Title: 2-aminoethylphosphonate--pyruvate transaminase (phnW), Pseudomonas aeruginosa

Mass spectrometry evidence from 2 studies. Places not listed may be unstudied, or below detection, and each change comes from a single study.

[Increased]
• oxaborole-resistant mutant 5 vs wild type [Pseudomonas aeruginosa cultured in LB medium to early stationary phase]: 4.5-fold (n=4)
• oxaborole-resistant mutant 7 vs wild type [Pseudomonas aeruginosa cultured in LB medium to early stationary phase]: 5.5-fold (n=4)
• oxaborole-resistant mutant 11 vs wild type [Pseudomonas aeruginosa cultured in LB medium to early stationary phase]: 3.4-fold (n=4)
• 24 h carbon starvation (after nitrogen starvation) vs 48 h nitrogen starvation [Pseudomonas aeruginosa UCBPP-PA14 cells in MOPS minimal medium]: 4.4-fold (n=4)